Title: RAB35, member RAS oncogene family (RAB35), Canis lupus

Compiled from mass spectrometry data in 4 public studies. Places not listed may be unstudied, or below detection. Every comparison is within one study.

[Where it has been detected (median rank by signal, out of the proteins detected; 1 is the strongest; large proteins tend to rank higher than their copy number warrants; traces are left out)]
endothelial colony-forming cells [rank 930 of 7200 (1 study)]
mammary tumor [rank 1100 of 2000 (1 study)]

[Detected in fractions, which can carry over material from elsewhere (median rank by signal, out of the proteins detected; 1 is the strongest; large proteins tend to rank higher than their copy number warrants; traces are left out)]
duodenum, mucus [rank 120 of 3300 (1 study)]
jejunum, mucus [rank 180 of 3500 (1 study)]
ileum, mucus [rank 180 of 3100 (1 study)]
distal colon, mucus [rank 220 of 3600 (1 study)]
proximal colon, mucus [rank 220 of 3200 (1 study)]
dog uterine stromal cells, extracellular vesicles [rank 220 of 2200 (1 study)]
cecum, mucus [rank 470 of 2700 (1 study)]